# NADPH-dependent glutamate synthase small chain (BT_4310), Bacteroides thetaiotaomicron

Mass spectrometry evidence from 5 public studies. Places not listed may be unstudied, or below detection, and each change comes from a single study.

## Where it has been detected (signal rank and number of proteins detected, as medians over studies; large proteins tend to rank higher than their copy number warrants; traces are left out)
cultured cells: no. 510 of 1900 (4 studies, 290 to 690)
cultured cells (Bacteroides thetaiotaomicron with Agathobacter rectalis): no. 560 of 2000 (1 study)

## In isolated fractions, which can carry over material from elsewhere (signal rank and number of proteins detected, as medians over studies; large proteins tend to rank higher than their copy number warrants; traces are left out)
cultured cells, membranes: no. 600 of 3200 (1 study)

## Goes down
egg-white protein vs glucose as sole carbon source, in Bacteroides thetaiotaomicron VPI-5482 cultures in minimal medium: 1.7× (n=3)
mucin vs glucose as sole carbon source, in Bacteroides thetaiotaomicron VPI-5482 cultures in minimal medium: 2.1× (n=3)
soy protein vs glucose as sole carbon source, in Bacteroides thetaiotaomicron VPI-5482 cultures in minimal medium: 1.6× (n=3)
bamH deletion vs wild type, in total membrane fraction of Bacteroides thetaiotaomicron VPI-5482 cultured anaerobically in rich medium: 1.6× (n=3)
rokA (glucokinase) deletion vs wild type, in whole cells of Bacteroides thetaiotaomicron VPI-5482: 2.1× (n=5)
rokA deletion in ppGpp0 background vs ppGpp0 alone, in whole cells of Bacteroides thetaiotaomicron VPI-5482: 1.9× (n=6)